== fusA Elongation factor G in Cupriavidus necator [Q0K611] ==

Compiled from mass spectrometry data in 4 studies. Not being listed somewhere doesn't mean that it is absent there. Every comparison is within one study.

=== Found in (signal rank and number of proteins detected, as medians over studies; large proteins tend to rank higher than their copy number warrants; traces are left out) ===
- cultured cells: rank 20 of 1200 (4 studies, 11 to 34)

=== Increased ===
- Cupriavidus necator H16 cells from substrate-limited chemostats | dilution rate 0.25 per h vs 0.05 per h, both fructose-limited | 2.3× (n=4)
- Cupriavidus necator H16 cells from substrate-limited chemostats | dilution rate 0.25 per h vs 0.05 per h, both formate-limited | 2.3× (n=4)